# Rpa3l1 (Replication protein A 14 kDa subunit) in Rattus norvegicus

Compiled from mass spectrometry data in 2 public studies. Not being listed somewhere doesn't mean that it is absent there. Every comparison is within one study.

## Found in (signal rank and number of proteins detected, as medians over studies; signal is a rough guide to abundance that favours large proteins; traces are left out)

• primitive heart tube; rank 3100 of 7100 (1 study)
• INS-1E cells; rank 3800 of 10000 (1 study)
• heart primordium; rank 3300 of 7200 (1 study)

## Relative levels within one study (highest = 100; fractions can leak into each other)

• fractions of INS-1E cells: cytoplasm 100, whole 58, nucleus 35, membranes 23

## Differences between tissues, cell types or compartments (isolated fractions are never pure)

• membrane fraction vs total lysate [Rattus norvegicus INS-1E cells]: 3× lower (n=3)
• nucleus vs total lysate [Rattus norvegicus INS-1E cells]: 1.7× lower (n=3)